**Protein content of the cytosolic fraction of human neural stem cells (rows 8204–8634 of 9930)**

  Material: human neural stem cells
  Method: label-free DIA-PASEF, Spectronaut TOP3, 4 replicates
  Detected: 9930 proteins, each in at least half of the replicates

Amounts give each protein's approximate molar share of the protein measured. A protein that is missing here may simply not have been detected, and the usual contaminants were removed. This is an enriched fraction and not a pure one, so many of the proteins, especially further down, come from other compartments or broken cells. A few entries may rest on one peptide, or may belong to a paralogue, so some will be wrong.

| symbol | abundance (ppm) | found in | annotated in |
| --- | --- | --- | --- |
| ZBTB24 | 7.1 | 4/4 | nucleus |
| GINM1 | 7.1 | 4/4 | membrane |
| LRRC14 | 7.1 | 4/4 | cytoplasm |
| ORM1 | 7.1 | 4/4 | secreted |
| TRIM41 | 7.1 | 4/4 | cytoplasm and nucleus |
| ADCY10 | 7.1 | 2/4 | cell membrane and cytoplasm |
| SLX4 | 7.1 | 4/4 | nucleus |
| IGSF21 | 7.1 | 4/4 | postsynaptic cell membrane |
| ZNF865 | 7.1 | 4/4 | nucleus |
| PFKFB3 | 7.1 | 4/4 |  |
| MNT | 7.1 | 4/4 | nucleus |
| TMEM131L | 7.1 | 4/4 | cell membrane and cytoplasm |
| AP5S1 | 7.1 | 4/4 | cytoplasm and cytosol |
| FOXP1 | 7.1 | 4/4 | nucleus |
| TRIM37 | 7.1 | 4/4 | chromosome and cytoplasm |
| NME5 | 7.1 | 4/4 | cell projection and cilium |
| ACP6 | 7.1 | 4/4 | mitochondrion |
| ARL13B | 7.1 | 4/4 | cell projection and cilium membrane |
| FOXO3 | 7.1 | 4/4 | cytoplasm and cytosol |
| CCDC71L | 7.1 | 4/4 |  |
| CAVIN1 | 7.1 | 4/4 | membrane and caveola |
| REXO1 | 7.1 | 4/4 | nucleus |
| FGFR1OP2 | 7.1 | 4/4 | cytoplasm |
| B3GALNT2 | 7.1 | 4/4 | Golgi and endoplasmic reticulum |
| PREX2 | 7.1 | 4/4 |  |
| KIF17 | 7.1 | 4/4 | cytoplasm and cytoskeleton |
| POMT2 | 7.1 | 4/4 | endoplasmic reticulum |
| GLYATL1 | 7 | 4/4 |  |
| ZSCAN31 | 7 | 4/4 | nucleus |
| TICRR | 7 | 4/4 | nucleus |
| TMEM39B | 7 | 4/4 | endoplasmic reticulum |
| STRIP2 | 7 | 4/4 | cytoplasm |
| NACC2 | 7 | 4/4 | nucleus |
| RNF169 | 7 | 3/4 | chromosome and nucleus |
| TANC1 | 7 | 4/4 | postsynaptic density |
| NPY2R | 7 | 4/4 | cell membrane |
| GNG3 | 7 | 4/4 | cell membrane |
| CC2D2A | 7 | 4/4 | cytoplasm and cytoskeleton |
| SULT1A1 | 7 | 3/4 | cytoplasm |
| TSKU | 7 | 4/4 | secreted |
| KIAA1586 | 7 | 3/4 |  |
| PPP3CC | 7 | 4/4 | mitochondrion |
| CNTRL | 7 | 4/4 | cytoplasm and cytoskeleton |
| ITPKC | 7 | 4/4 | nucleus and cytoplasm |
| FAM219B | 7 | 4/4 |  |
| TBC1D19 | 7 | 4/4 |  |
| OGG1 | 7 | 4/4 | nucleus and nucleoplasm |
| RHOBTB1 | 7 | 4/4 |  |
| PIK3CD | 7 | 4/4 | cytoplasm |
| ZNF69 | 7 | 4/4 | nucleus |
| DEF8 | 7 | 4/4 |  |
| ACOX2 | 7 | 3/4 | peroxisome |
| SLITRK4 | 6.9 | 4/4 | membrane and cell membrane |
| PLCL2 | 6.9 | 4/4 | cytoplasm |
| MGAT5 | 6.9 | 4/4 | Golgi and secreted |
| NHERF2 | 6.9 | 4/4 | endomembrane system and nucleus |
| MAMDC2 | 6.9 | 4/4 | secreted and extracellular space |
| PBX3 | 6.9 | 4/4 | nucleus |
| C1RL | 6.9 | 4/4 | secreted |
| LRRC8B | 6.9 | 4/4 | cell membrane and endoplasmic reticulum |
| ATP1B2 | 6.9 | 4/4 | cell membrane |
| INO80B | 6.9 | 4/4 | nucleus and nucleolus |
| TAF3 | 6.9 | 4/4 | nucleus |
| FERRY3 | 6.9 | 4/4 | cytoplasm and early endosome |
| USP20 | 6.9 | 4/4 | cytoplasm and endoplasmic reticulum |
| HMGXB4 | 6.9 | 4/4 | nucleus |
| PIGX | 6.9 | 4/4 | endoplasmic reticulum |
| SLC16A9 | 6.9 | 3/4 | cell membrane |
| SLC6A15 | 6.9 | 3/4 | membrane |
| FAM219A | 6.9 | 4/4 |  |
| USP37 | 6.9 | 4/4 | nucleus and chromosome |
| SSH2 | 6.9 | 4/4 | cytoplasm and cytoskeleton |
| RPS6KC1 | 6.9 | 4/4 | cytoplasm and membrane |
| MTERF2 | 6.9 | 4/4 | mitochondrion |
| SKI | 6.9 | 4/4 | nucleus |
| VLDLR | 6.9 | 4/4 | cell membrane and membrane |
| NDUFC1 | 6.9 | 2/4 | mitochondrion |
| PLEKHH3 | 6.9 | 4/4 |  |
| DYRK1B | 6.9 | 4/4 | nucleus and nucleolus |
| EEF2KMT | 6.9 | 4/4 | cytoplasm |
| NRARP | 6.9 | 4/4 |  |
| MTRF1 | 6.9 | 4/4 | mitochondrion |
| LHFPL2 | 6.9 | 4/4 | membrane |
| ARHGEF6 | 6.9 | 4/4 | cell projection and lamellipodium |
| ZNF708 | 6.9 | 4/4 | nucleus |
| MTRR | 6.9 | 4/4 | cytoplasm |
| FBXO17 | 6.9 | 4/4 |  |
| HMOX1 | 6.9 | 3/4 | endoplasmic reticulum |
| SYT11 | 6.8 | 4/4 | cytoplasmic vesicle membrane and perikaryon |
| INPP5E | 6.8 | 4/4 | cytoplasm and cytoskeleton |
| SLC2A12 | 6.8 | 4/4 | cell membrane and endomembrane system |
| KDM5B | 6.8 | 4/4 | nucleus |
| EFCAB14 | 6.8 | 4/4 |  |
| LIPT1 | 6.8 | 4/4 | mitochondrion |
| RNF26 | 6.8 | 4/4 | endoplasmic reticulum |
| ULBP3 | 6.8 | 4/4 | cell membrane |
| RASA4 | 6.8 | 3/4 | cytoplasm and cytosol |
| TRAPPC14 | 6.8 | 4/4 | cytoplasm and cytoskeleton |
| CHIC2 | 6.8 | 4/4 | cell membrane and cytoplasmic vesicle |
| CDC42BPG | 6.8 | 4/4 | cytoplasm |
| SENP2 | 6.8 | 4/4 | nucleus and nuclear pore complex |
| PTRH1 | 6.8 | 4/4 |  |
| AKR1C1 | 6.8 | 4/4 | cytoplasm and cytosol |
| FKBP14 | 6.8 | 4/4 | endoplasmic reticulum |
| KDM5D | 6.8 | 4/4 | nucleus |
| CYREN | 6.8 | 3/4 | cytoplasm and nucleus |
| DCC | 6.8 | 4/4 | membrane |
| ZNF160 | 6.8 | 4/4 | nucleus |
| CEP128 | 6.8 | 4/4 | cytoplasm and cytoskeleton |
| POLE4 | 6.8 | 4/4 | nucleus |
| ID2 | 6.8 | 3/4 | cytoplasm and nucleus |
| PLEKHF2 | 6.8 | 4/4 | early endosome membrane and endoplasmic reticulum |
| NFKBIL1 | 6.8 | 4/4 | nucleus |
| LRFN1 | 6.8 | 4/4 | membrane and synapse |
| B3GALT1 | 6.8 | 4/4 | Golgi |
| ID3 | 6.8 | 4/4 | nucleus |
| DTX2 | 6.8 | 4/4 | cytoplasm and nucleus |
| ASTN1 | 6.8 | 4/4 | cell membrane and perikaryon |
| IDS | 6.8 | 4/4 | lysosome |
| RWDD3 | 6.8 | 4/4 | nucleus and cytoplasm |
| CDC25B | 6.8 | 4/4 | cytoplasm and cytoskeleton |
| POC1B | 6.8 | 4/4 | cytoplasm and cytoskeleton |
| ZC3H3 | 6.8 | 4/4 | nucleus |
| NAA60 | 6.8 | 4/4 | Golgi |
| MIER2 | 6.8 | 4/4 | nucleus |
| SELENOM | 6.7 | 4/4 | cytoplasm and perinuclear region |
| GAS7 | 6.7 | 4/4 | cytoplasm |
| GALNT17 | 6.7 | 4/4 | Golgi |
| LMBR1 | 6.7 | 4/4 | membrane |
| ZMAT4 | 6.7 | 4/4 | nucleus |
| UBOX5 | 6.7 | 4/4 | nucleus |
| APTX | 6.7 | 4/4 | nucleus and nucleoplasm |
| ATG4A | 6.7 | 4/4 | cytoplasm |
| RFX7 | 6.7 | 4/4 | nucleus |
| GTF2H5 | 6.7 | 4/4 | nucleus and cytoplasm |
| BICRA | 6.7 | 4/4 | nucleus |
| ATF7 | 6.7 | 4/4 | nucleus and nucleoplasm |
| CCDC82 | 6.7 | 4/4 |  |
| ARMCX6 | 6.7 | 4/4 | mitochondrion |
| PAQR4 | 6.7 | 4/4 | Golgi |
| ZNF469 | 6.7 | 3/4 | nucleus |
| BTBD3 | 6.7 | 4/4 | cytoplasm and cytosol |
| ZNF345 | 6.7 | 4/4 | nucleus |
| ZNF121 | 6.7 | 4/4 | nucleus |
| EPC1 | 6.7 | 4/4 | nucleus and cytoplasm |
| CD74 | 6.7 | 4/4 | cell membrane and endoplasmic reticulum |
| DLG4 | 6.7 | 4/4 | cell membrane and postsynaptic density |
| LPIN1 | 6.7 | 4/4 | cytoplasm and cytosol |
| ODAD4 | 6.7 | 4/4 | cytoplasm and cytoskeleton |
| ZNF148 | 6.7 | 4/4 | nucleus |
| ZNF587 | 6.7 | 4/4 | nucleus |
| NFKBIA | 6.6 | 4/4 | cytoplasm and nucleus |
| SLC43A3 | 6.6 | 3/4 | basolateral cell membrane |
| RWDD2B | 6.6 | 4/4 |  |
| CDH20 | 6.6 | 4/4 | cell membrane |
| STX1B | 6.6 | 4/4 | membrane and nucleus |
| RESF1 | 6.6 | 4/4 | nucleus |
| SEPTIN4 | 6.6 | 4/4 | cytoplasm and cell projection |
| KIAA1958 | 6.6 | 4/4 |  |
| HTRA1 | 6.6 | 4/4 | cell membrane and secreted |
| PUSL1 | 6.6 | 4/4 |  |
| NDUFA1 | 6.6 | 4/4 | mitochondrion |
| ZNF91 | 6.6 | 4/4 | nucleus |
| PTPDC1 | 6.6 | 4/4 |  |
| BAZ2A | 6.6 | 4/4 | nucleus and nucleolus |
| DAP | 6.6 | 4/4 |  |
| PLA2G3 | 6.6 | 4/4 | secreted and cell membrane |
| CLEC16A | 6.6 | 4/4 | endosome membrane and lysosome |
| PIGM | 6.6 | 4/4 | endoplasmic reticulum |
| PEX7 | 6.6 | 4/4 | cytoplasm and cytosol |
| CHST3 | 6.6 | 4/4 | Golgi |
| SLC35A3 | 6.6 | 4/4 | Golgi |
| SUN1 | 6.6 | 4/4 | nucleus |
| MIIP | 6.6 | 4/4 |  |
| MAGI3 | 6.6 | 4/4 | cell membrane and cell junction |
| WASHC2C | 6.6 | 4/4 | early endosome membrane and cell membrane |
| EFS | 6.6 | 4/4 |  |
| SETD5 | 6.5 | 4/4 | nucleus and chromosome |
| SLC38A2 | 6.5 | 4/4 | cell membrane |
| CDH6 | 6.5 | 4/4 | cell membrane |
| RFWD3 | 6.5 | 4/4 | nucleus and pml body |
| SOX6 | 6.5 | 4/4 | nucleus and cytoplasm |
| SUN2 | 6.5 | 4/4 | nucleus and endosome membrane |
| ZNF850 | 6.5 | 4/4 | nucleus |
| STRADA | 6.5 | 4/4 | nucleus and cytoplasm |
| ZDHHC2 | 6.5 | 4/4 | postsynaptic density and postsynaptic recycling endosome membrane |
| TRO | 6.5 | 4/4 |  |
| ZNF414 | 6.5 | 4/4 | nucleus |
| MSRB3 | 6.5 | 4/4 | endoplasmic reticulum and mitochondrion |
| PCGF1 | 6.5 | 4/4 | nucleus |
| RAD54L | 6.5 | 4/4 | nucleus |
| TENT4A | 6.5 | 4/4 | cytoplasm and nucleus |
| ARID1B | 6.5 | 4/4 | nucleus |
| S1PR3 | 6.5 | 3/4 | cell membrane |
| SAMD10 | 6.5 | 4/4 |  |
| CLOCK | 6.5 | 4/4 | nucleus and cytoplasm |
| CRYBA1 | 6.5 | 4/4 |  |
| CDCA7L | 6.5 | 3/4 | cytoplasm and nucleus |
| INO80 | 6.5 | 4/4 | cytoplasm and nucleus |
| RNFT2 | 6.5 | 4/4 | membrane |
| OAF | 6.5 | 2/4 |  |
| ELK1 | 6.5 | 3/4 | nucleus |
| LCP1 | 6.5 | 3/4 | cytoplasm and cytoskeleton |
| ZBTB45 | 6.5 | 4/4 | nucleus |
| CENPP | 6.4 | 4/4 | nucleus and chromosome |
| DEAF1 | 6.4 | 3/4 | nucleus and cytoplasm |
| PDIK1L | 6.4 | 2/4 | nucleus |
| SETD9 | 6.4 | 4/4 |  |
| ZMAT3 | 6.4 | 4/4 | nucleus and nucleolus |
| IQSEC2 | 6.4 | 4/4 | cytoplasm |
| ANKRD26 | 6.4 | 4/4 |  |
| CLEC12B | 6.4 | 3/4 | cell membrane |
| BCL7A | 6.4 | 4/4 |  |
| ZNF34 | 6.4 | 4/4 | nucleus |
| WHR1 | 6.4 | 4/4 | nucleus and cytoplasm |
| SFMBT2 | 6.4 | 3/4 | nucleus |
| EFNA2 | 6.4 | 4/4 | cell membrane |
| ULK4 | 6.4 | 4/4 |  |
| SLC2A13 | 6.4 | 4/4 | cell membrane |
| PPTC7 | 6.4 | 4/4 | mitochondrion |
| CSNK1G1 | 6.4 | 4/4 | cytoplasm |
| RPS6KA4 | 6.4 | 4/4 | nucleus |
| ZNF14 | 6.4 | 4/4 | nucleus |
| SEC11C | 6.4 | 4/4 | endoplasmic reticulum |
| B2M | 6.4 | 4/4 | secreted and cell surface |
| NSD3 | 6.4 | 4/4 | nucleus and chromosome |
| RNF41 | 6.4 | 4/4 |  |
| CEP89 | 6.4 | 4/4 | cytoplasm and cytosol |
| ATP13A2 | 6.4 | 4/4 | lysosome and late endosome membrane |
| TDRD7 | 6.4 | 4/4 | cytoplasm |
| CRTC2 | 6.4 | 4/4 | cytoplasm and nucleus |
| CDC6 | 6.4 | 4/4 | nucleus and cytoplasm |
| ZNF12 | 6.4 | 4/4 | nucleus |
| RADIL | 6.4 | 4/4 |  |
| ZSCAN30 | 6.4 | 4/4 | nucleus |
| GAREM1 | 6.4 | 4/4 |  |
| ZNF776 | 6.4 | 4/4 | nucleus |
| F3 | 6.4 | 3/4 | membrane and secreted |
| BMP1 | 6.4 | 4/4 | Golgi and secreted |
| LMF1 | 6.3 | 4/4 | endoplasmic reticulum |
| TAF13 | 6.3 | 4/4 | nucleus |
| PATJ | 6.3 | 4/4 | cell junction and tight junction |
| HSF2 | 6.3 | 4/4 | cytoplasm and nucleus |
| TAF1B | 6.3 | 4/4 | nucleus and nucleolus |
| ZNF7 | 6.3 | 4/4 | nucleus |
| CEP72 | 6.3 | 4/4 | cytoplasm and cytoskeleton |
| C2orf68 | 6.3 | 3/4 |  |
| GNAT3 | 6.3 | 3/4 | cytoplasm |
| AEBP1 | 6.3 | 4/4 | secreted and cytoplasm |
| IFIT1 | 6.3 | 4/4 | cytoplasm |
| CLK2 | 6.3 | 4/4 | nucleus |
| IFI30 | 6.3 | 4/4 | secreted and lysosome |
| TSPAN11 | 6.3 | 4/4 | membrane |
| CNTNAP2 | 6.3 | 4/4 | membrane and cell projection |
| GPR180 | 6.3 | 4/4 | membrane |
| BTBD9 | 6.3 | 4/4 |  |
| RNF10 | 6.3 | 4/4 | cytoplasm and nucleus |
| NOTUM | 6.3 | 2/4 | secreted |
| TMEM69 | 6.3 | 3/4 | membrane |
| PLSCR1 | 6.3 | 4/4 | cell membrane and nucleus |
| ETV6 | 6.3 | 4/4 | nucleus |
| HPS4 | 6.3 | 4/4 |  |
| TFPT | 6.3 | 4/4 | nucleus |
| ZNF526 | 6.3 | 4/4 | nucleus |
| PRR5 | 6.3 | 3/4 |  |
| PCDH19 | 6.3 | 4/4 | cell membrane |
| ZNF724 | 6.3 | 4/4 | nucleus |
| PCGF3 | 6.3 | 4/4 | nucleus and nucleoplasm |
| MSANTD4 | 6.3 | 4/4 |  |
| CD9 | 6.3 | 4/4 | cell membrane and membrane |
| ZNF141 | 6.2 | 4/4 | nucleus |
| ABCB6 | 6.2 | 4/4 | cell membrane and mitochondrion |
| PRKCQ | 6.2 | 4/4 | cytoplasm and cell membrane |
| ATP9B | 6.2 | 4/4 | Golgi |
| AP1AR | 6.2 | 4/4 | Golgi and late endosome |
| PER1 | 6.2 | 4/4 | nucleus and cytoplasm |
| UBP1 | 6.2 | 4/4 | nucleus |
| IGFBP3 | 6.2 | 3/4 | secreted and nucleus |
| RNF150 | 6.2 | 4/4 | membrane |
| CENPX | 6.2 | 4/4 | nucleus and chromosome |
| ST6GAL1 | 6.2 | 4/4 | Golgi and secreted |
| RNF8 | 6.2 | 4/4 | nucleus and cytoplasm |
| RNF139 | 6.2 | 4/4 | endoplasmic reticulum |
| ATOX1 | 6.2 | 4/4 |  |
| ERO1B | 6.2 | 4/4 | endoplasmic reticulum |
| TENM1 | 6.2 | 4/4 | cell membrane and nucleus |
| FGGY | 6.2 | 4/4 |  |
| ZNF337 | 6.2 | 4/4 | nucleus |
| FAM111A | 6.2 | 3/4 | nucleus and chromosome |
| RGPD5 | 6.2 | 4/4 | cytoplasm |
| TROAP | 6.2 | 4/4 | cytoplasm |
| VEPH1 | 6.2 | 4/4 | cell membrane |
| ZNF16 | 6.2 | 3/4 | nucleus |
| NCOA7 | 6.2 | 4/4 | nucleus |
| DOCK3 | 6.2 | 4/4 | cytoplasm |
| ZNF567 | 6.2 | 4/4 | nucleus |
| HEXD | 6.2 | 3/4 | cytoplasm and nucleus |
| CCDC106 | 6.2 | 4/4 | nucleus |
| MIDN | 6.2 | 4/4 | nucleus and nucleolus |
| SQOR | 6.2 | 4/4 | mitochondrion |
| CGREF1 | 6.2 | 4/4 | secreted |
| TMCO3 | 6.2 | 4/4 | membrane |
| ZDHHC21 | 6.2 | 4/4 | Golgi and cell membrane |
| BCOR | 6.2 | 4/4 | nucleus |
| KIAA0753 | 6.1 | 4/4 | cytoplasm and cytoskeleton |
| ZNF417 | 6.1 | 4/4 | nucleus |
| PRKCG | 6.1 | 4/4 | cytoplasm and perinuclear region |
| REXO5 | 6.1 | 4/4 |  |
| RIGI | 6.1 | 4/4 | cytoplasm and cell projection |
| ARMC5 | 6.1 | 4/4 | nucleus and chromosome |
| TAB3 | 6.1 | 4/4 |  |
| SUSD5 | 6.1 | 4/4 | membrane |
| MROH2A | 6.1 | 2/4 |  |
| STN1 | 6.1 | 4/4 | nucleus and chromosome |
| MGAT3 | 6.1 | 4/4 | Golgi |
| MOXD1 | 6.1 | 4/4 | endoplasmic reticulum |
| TRAIP | 6.1 | 4/4 | nucleus and nucleoplasm |
| PRDM2 | 6.1 | 4/4 | nucleus |
| SMO | 6.1 | 4/4 | cell membrane and cell projection |
| AGO3 | 6.1 | 4/4 | cytoplasm and p-body |
| PARD3B | 6.1 | 4/4 | endomembrane system and cell junction |
| KNDC1 | 6.1 | 4/4 | cell projection and dendrite |
| CDKN3 | 6.1 | 4/4 | cytoplasm and perinuclear region |
| IGFBPL1 | 6.1 | 4/4 | secreted |
| EP400P1 | 6.1 | 4/4 |  |
| EURL | 6.1 | 4/4 |  |
| SMIM10L1 | 6.1 | 3/4 |  |
| SUGCT | 6.1 | 4/4 | mitochondrion |
| NFASC | 6.1 | 4/4 | cell membrane and cell junction |
| MFSD9 | 6.1 | 4/4 | membrane |
| MPHOSPH9 | 6.1 | 4/4 | cytoplasm and cytoskeleton |
| CSNK1G2 | 6.1 | 4/4 | cytoplasm and cell cortex |
| CKS2 | 6.1 | 4/4 |  |
| COQ4 | 6.1 | 4/4 | mitochondrion |
| VPS13B | 6.1 | 4/4 | recycling endosome membrane and cytoplasmic vesicle |
| TPK1 | 6.1 | 4/4 |  |
| CHPF | 6.1 | 4/4 | Golgi and cytoplasm |
| MBNL1 | 6.1 | 4/4 | nucleus and cytoplasm |
| L1RE1 | 6.1 | 4/4 | nucleus and nucleolus |
| CASKIN2 | 6.1 | 4/4 | cytoplasm |
| MEF2D | 6.1 | 4/4 | nucleus |
| XIRP2 | 6.1 | 4/4 | cell junction |
| CAMKK1 | 6 | 4/4 | cytoplasm and nucleus |
| CARD19 | 6 | 4/4 | nucleus and endoplasmic reticulum |
| FBXL14 | 6 | 4/4 | cytoplasm |
| RHBDF1 | 6 | 4/4 | endoplasmic reticulum and Golgi |
| ZNF646 | 6 | 4/4 | nucleus |
| NABP2 | 6 | 4/4 | nucleus |
| MOSPD3 | 6 | 3/4 | membrane |
| GLMP | 6 | 4/4 | lysosome |
| SOS2 | 6 | 4/4 |  |
| TSR3 | 6 | 4/4 | cytoplasm |
| ABCA3 | 6 | 4/4 | endosome and multivesicular body membrane |
| ZNF324 | 6 | 4/4 | nucleus |
| ARX | 6 | 4/4 | nucleus |
| ZDHHC6 | 6 | 4/4 | endoplasmic reticulum |
| KLHDC10 | 6 | 4/4 | nucleus and cytoplasm |
| LRFN3 | 6 | 4/4 | cell membrane and cell projection |
| C15orf39 | 6 | 4/4 |  |
| CHCHD5 | 6 | 4/4 | mitochondrion |
| DGCR2 | 6 | 4/4 | membrane |
| ZNF718 | 6 | 4/4 | nucleus |
| ADAT3 | 6 | 4/4 |  |
| NUDT7 | 6 | 4/4 | peroxisome |
| DNAAF3 | 6 | 3/4 | cytoplasm and dynein axonemal particle |
| CTC1 | 6 | 4/4 | nucleus and chromosome |
| EBAG9 | 6 | 4/4 | Golgi |
| ZNF595 | 6 | 4/4 | nucleus |
| PLEKHM3 | 6 | 4/4 | cytoplasm and Golgi |
| SRSF8 | 6 | 4/4 | nucleus |
| YJU2B | 6 | 4/4 | nucleus |
| CCDC126 | 6 | 4/4 | secreted |
| RFX4 | 6 | 3/4 | nucleus |
| MLLT10 | 6 | 4/4 | nucleus |
| CLDN7 | 6 | 4/4 | cell membrane and basolateral cell membrane |
| ATP7A | 6 | 4/4 | Golgi and cell membrane |
| COA5 | 6 | 4/4 |  |
| SCMH1 | 6 | 3/4 | nucleus |
| FBXO38 | 6 | 4/4 | cytoplasm and cytosol |
| SOX11 | 5.9 | 4/4 | nucleus |
| ICMT | 5.9 | 4/4 | endoplasmic reticulum |
| FIZ1 | 5.9 | 4/4 | cytoplasm and nucleus |
| TBC1D10A | 5.9 | 4/4 | cell projection and microvillus |
| CRYL1 | 5.9 | 4/4 | cytoplasm |
| AFF1 | 5.9 | 4/4 | nucleus |
| KCTD3 | 5.9 | 4/4 | cell membrane |
| CYTH1 | 5.9 | 4/4 | cell membrane and cytoplasm |
| XRCC3 | 5.9 | 4/4 | nucleus and cytoplasm |
| SPRY4 | 5.9 | 3/4 | cytoplasm and cell projection |
| ZBTB14 | 5.9 | 4/4 | nucleus |
| STK16 | 5.9 | 4/4 | cytoplasm and perinuclear region |
| SLC35E3 | 5.9 | 2/4 | membrane |
| DPH2 | 5.9 | 4/4 |  |
| APBB2 | 5.9 | 4/4 | endoplasmic reticulum and Golgi |
| RNF11 | 5.9 | 4/4 | early endosome and recycling endosome |
| CPEB4 | 5.9 | 4/4 | cytoplasm and cell projection |
| SLC26A2 | 5.9 | 4/4 | cell membrane and apical cell membrane |
| TOPORS | 5.9 | 4/4 | nucleus and pml body |
| SANBR | 5.9 | 4/4 |  |
| DIPK1C | 5.9 | 3/4 | endoplasmic reticulum |
| GTDC1 | 5.9 | 4/4 | cytoplasm and nucleus |
| CYP7B1 | 5.9 | 4/4 | endoplasmic reticulum and microsome membrane |
| ABCC10 | 5.9 | 4/4 | cell membrane and basolateral cell membrane |
| ZFAND2B | 5.9 | 4/4 | endoplasmic reticulum |
| KRBA1 | 5.9 | 3/4 |  |
| IRS4 | 5.9 | 4/4 | cell membrane |
| APOBEC3F | 5.9 | 4/4 | cytoplasm and p-body |
| DUSP19 | 5.9 | 4/4 |  |
| ARL4A | 5.8 | 4/4 | cell membrane and cytoplasm |
| SDC3 | 5.8 | 4/4 | cell membrane |
| LRRC45 | 5.8 | 4/4 | cytoplasm and cytoskeleton |
| TENT2 | 5.8 | 4/4 | cytoplasm and nucleus |
| ANKRD16 | 5.8 | 4/4 | cytoplasm and nucleus |
| PRKCB | 5.8 | 4/4 | cytoplasm and nucleus |
| SYDE1 | 5.8 | 4/4 |  |
| TMEM17 | 5.8 | 2/4 | cell projection and cilium membrane |
| SNRNP25 | 5.8 | 4/4 | nucleus |
| SGSM2 | 5.8 | 4/4 | cytoplasm and melanosome |
| EPAS1 | 5.8 | 3/4 | nucleus |
| UNC93B1 | 5.8 | 4/4 | endoplasmic reticulum and endosome |
| PTPN4 | 5.8 | 4/4 | cell membrane and cytoplasm |
| SNRNP35 | 5.8 | 4/4 | nucleus |
| ADAMTS7 | 5.8 | 4/4 | secreted and extracellular space |
| GLI4 | 5.8 | 4/4 | nucleus |
| FSAF1 | 5.8 | 4/4 | chromosome and nucleus |
| ZNF273 | 5.8 | 4/4 | nucleus |
| SNRK | 5.8 | 3/4 | nucleus |
| ANKIB1 | 5.8 | 4/4 |  |
| NDST2 | 5.8 | 4/4 | Golgi |
| SYNGAP1 | 5.8 | 4/4 |  |
| CERK | 5.8 | 4/4 | cytoplasm and cell membrane |